# PGE2

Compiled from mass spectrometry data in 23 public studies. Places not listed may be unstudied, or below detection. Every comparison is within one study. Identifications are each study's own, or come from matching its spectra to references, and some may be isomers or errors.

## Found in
- blood plasma (Homo sapiens): 5 studies
- blood plasma (Mus musculus): 2 studies
- corpus luteum (Bos taurus): 1 study
- umbilical cord blood plasma (Homo sapiens): 1 study
- liver (Homo sapiens): 1 study
- feces (Homo sapiens): 1 study
- blood serum (Homo sapiens): 1 study
- liver (Macaca fascicularis): 1 study
- blood serum (Macaca fascicularis): 1 study
- hepatic portal vein serum (Macaca fascicularis): 1 study
- bronchoalveolar lavage fluid (Macaca mulatta): 1 study
- blood plasma (Macaca mulatta): 1 study
- left lung (Macaca mulatta): 1 study
- right lung (Macaca mulatta): 1 study
- trachea (Macaca mulatta): 1 study
- heart (Mus musculus): 1 study
- RAW264.7 cells (Mus musculus): 1 study
- adipose tissue (Mus musculus): 1 study
- C10 cells (Mus musculus): 1 study
- spleen (Mus musculus): 1 study
- colon (Mus musculus): 1 study
- blood plasma (Ovis aries): 1 study
- adipose tissue (Ovis aries): 1 study
- pulmonary artery (Ovis aries): 1 study
- colon (Rattus norvegicus): 1 study
- blood plasma (Rattus norvegicus): 1 study
- gastrocnemius muscle (Rattus norvegicus): 1 study
- heart (Rattus norvegicus): 1 study
- lung (Rattus norvegicus): 1 study
- white adipose tissue (Rattus norvegicus): 1 study

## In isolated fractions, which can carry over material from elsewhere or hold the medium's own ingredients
- platelets, platelet releasate (Homo sapiens): 1 study
- dermal fibroblasts, culture medium (Mus musculus): 1 study
- bone marrow-derived macrophages, culture medium (Mus musculus): 1 study

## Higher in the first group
- SACM (1%, 3 h) vs untreated, wild type [supernatants of polarized bone marrow-derived macrophages from female mice (polarization phenotype not specified per column)]: 4.6-fold (n=4)
- PAH mixture vs DMSO, 8 h [mouse C10 alveolar type II epithelial cells]: 31-fold (n=4)
- high-fat diet vs low-fat diet, in wild type [colon of female Pla2g10+/+ mice]: 3.4-fold (n=8)
- wild-type cPLA2α virus vs CMV control virus, in cPLA2α knockout [culture medium of primary dermal fibroblasts from mice]: 8.1-fold (n=3)
- Ldlr knockout vs wild type, both on normal diet [thioglycollate-elicited peritoneal macrophages of male mice]: 2.5-fold (n=9)
- 1 µM ionomycin (15 min) vs DMSO vehicle control [releasate supernatant of size-exclusion-purified human blood platelets]: 24-fold (n=24)

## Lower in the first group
- high-dose TP-252 plus naproxen vs high-dose TP-252 alone [blood plasma of male F344 Pirc rats]: 2.4-fold (n=7)
- high-dose TP-252 plus naproxen vs control diet [blood plasma of male F344 Pirc rats]: 2.4-fold (n=7)
- EPA-FFA vs control diet [tumor-adjacent normal colon of male F344 Pirc rats]: 4.2-fold (n=7)
- high-dose TP-252 vs control diet [tumor-adjacent normal colon of male F344 Pirc rats]: 4-fold (n=7)
- high-dose TP-252 plus naproxen vs control diet [tumor-adjacent normal colon of male F344 Pirc rats]: 4.8-fold (n=7)
- 50 nM pyrrophenone vs untreated, wild type [culture medium of primary dermal fibroblasts from mice]: 12-fold (n=3)
- high cholesterol/high fat diet vs normal diet, both Ldlr knockout [thioglycollate-elicited peritoneal macrophages of male mice]: 8.3-fold (n=9)
- Ldlr knockout vs wild type, both on high cholesterol/high fat diet [thioglycollate-elicited peritoneal macrophages of male mice]: 4.4-fold (n=9)
- myocardial infarction (3 days) vs sham [spleen of adult mice]: 1.9-fold (n=9)